Homo sapiens IFT43, Intraflagellar transport protein 43 homolog [Q96FT9]

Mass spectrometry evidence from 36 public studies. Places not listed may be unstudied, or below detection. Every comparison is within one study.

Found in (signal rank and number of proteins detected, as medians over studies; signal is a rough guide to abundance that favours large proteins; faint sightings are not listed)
• testis: no. 1600 of 5700 (1 study)
• bronchoalveolar lavage fluid: no. 2000 of 4600 (1 study)
• hESC-derived organoids: no. 2700 of 7200 (1 study)
• iPSC-derived retinal pigment epithelium: no. 3500 of 7600 (1 study)
• A549 cells (Homo sapiens with Influenza A virus): no. 4500 of 8600 (1 study)
• MIA PaCa-2 cells: no. 4600 of 7000 (1 study)
• HFFF-TERT fibroblasts (Homo sapiens with human cytomegalovirus): no. 4800 of 7300 (1 study)
• DAOY cells: no. 4700 of 7000 (1 study)
• embryoid bodies: no. 4900 of 7200 (1 study)
• foreskin fibroblasts: no. 4900 of 7200 (1 study)
• induced pluripotent stem cells: no. 5000 of 7200 (1 study)
• kidney tubular epithelial cells: no. 6100 of 9200 (1 study)
• Merkel cell carcinoma xenograft tumor (Homo sapiens with Mus musculus): no. 6700 of 11000 (1 study)

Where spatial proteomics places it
• cytosol: NCI-H2009 cells

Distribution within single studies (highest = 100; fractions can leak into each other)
• T47D cells 100, HCC1419 cells 93, MDA-MB-157 cells 89, CAL-51 cells 75, down to SUM149PT cells 42
• Jurkat cells 100, LC4-1 cells 68, MOLT-14 cells 57, PF-382 cells 56, down to SEM cells 14

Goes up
• gefitinib-resistant HCC827/GR vs parental HCC827, in human HCC827 lung adenocarcinoma cells: quantified only in GR resistant (n=3)
• MG132 (from 2 h after infection) vs no MG132, in vaccinia virus infection at 12 h, in human HFFF-TERT fibroblasts: 1.5x (n=3)
• 8 uM Bortezomib (4 h) vs untreated, proliferative cells, in human IMR90 lung fibroblasts: 1.6x (n=4)
• 8 uM Bortezomib (4 h) vs untreated, senescent cells, in human IMR90 lung fibroblasts: 1.5x (n=4)
• day 18 vs day 0 of neuronal induction, 2D culture, in human ReNcell neural stem cells differentiated into neurons: 1.7x (n=2)
• BCH-HSP-C01 vs DMSO vehicle, in AP4B1 knockout cells, in retinoic acid-differentiated human SH-SY5Y neuroblastoma cells: quantified only in KO C01 (n=6)

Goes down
• covalent PIN1 inhibitor CL71 vs DMSO, in cultured human cells: 1.3x (n=2)
• invasive carcinoma vs FOXJ1-negative epithelium, in laser-microdissected epithelial cells from human fallopian tube lesions and high-grade serous carcinoma: 1.7x (n=6)
• CB093 (24 h) vs DMSO, in human HCT-116 colon cancer cells: 3.6x (n=4)
• iPSC 201B7 vs parental dermal fibroblasts, in human induced pluripotent stem cells 201B7 vs human dermal fibroblasts HDF1388 in culture: 1.6x (n=3)
• tamoxifen-resistant (TAMR) cells with 4-hydroxytamoxifen vs parental cells in normal medium, in human MCF7 breast cancer cells: 1.6x (n=3)
• JWJ-01-306 (5 days) vs DMSO, in human pancreatic ductal adenocarcinoma cells: 1.6x (n=3)
• JNJ-64619178 plus indisulam (96 h) vs DMSO, in human PSN1 pancreatic cancer cells: 2x (n=8)
• SW620 vs SW480 cells, in human SW620 colorectal adenocarcinoma cells vs human SW480 colorectal adenocarcinoma cells: 1.5x (n=3)
• etoposide-resistant WERI-ETOR vs parental WERI-RB1, in human WERI-RB1 retinoblastoma cells: 2.5x (n=5)

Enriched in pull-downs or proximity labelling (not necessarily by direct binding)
• TYK2-TurboID vs TurboID-GFP-NES, no IFN-α2, in streptavidin pull-downs of biotinylated proteins from human MRC-5/hTERT lung fibroblasts expressing TurboID fusions: quantified only in TYK2 0 min (n=3)
• TYK2-TurboID vs TurboID-GFP-NES, both with IFN-α2 for 20 min, in streptavidin pull-downs of biotinylated proteins from human MRC-5/hTERT lung fibroblasts expressing TurboID fusions: quantified only in TYK2 20 min (n=3)
• TYK2-TurboID vs TurboID-GFP-NES, both with IFN-α2 for 120 min, in streptavidin pull-downs of biotinylated proteins from human MRC-5/hTERT lung fibroblasts expressing TurboID fusions: quantified only in TYK2 120 min (n=3)

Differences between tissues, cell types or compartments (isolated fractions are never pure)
• FOXJ1-positive vs FOXJ1-negative epithelium, in laser-microdissected epithelial cells from human fallopian tube lesions and high-grade serous carcinoma: 2.3x higher (n=25)

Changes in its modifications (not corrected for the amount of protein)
• S67 phosphorylation (Q96FT9): 30 min anti-IgM stimulation vs unstimulated, both with DMSO solvent, in human BL-2 Burkitt lymphoma cells: 1.5x higher (n=2)
• S78 phosphorylation (Q96FT9): HBSS starvation (1 h) vs fed DMEM, in human A549 cells: 1.9x higher (n=6)
• S78 phosphorylation (Q96FT9): VEGFA (5 min) vs untreated, in human coronary artery endothelial cells in culture: 2.5x higher (n=4)
• S78 phosphorylation (Q96FT9): glucagon vs vehicle, in human hepatocellular carcinoma cells, phosphopeptide-enriched: 3.4x higher (n=4)
• S78 phosphorylation (Q96FT9): okadaic acid vs untreated, in human retinal pigment epithelial cells: 1.4x lower (n=3)
• S78 phosphorylation (Q96FT9): 4 days vs 0 min of differentiation, in human pluripotent stem cells differentiating into cerebral organoids: 1.8x higher (n=4)
• S78 phosphorylation (Q96FT9): 8 days vs 0 min of differentiation, in human pluripotent stem cells differentiating into cerebral organoids: 1.9x higher (n=4)
• S78 phosphorylation (Q96FT9): LB-100 (4 µM, 12 h) vs untreated, in human SW-480 colorectal adenocarcinoma cells: 2.1x higher (n=4)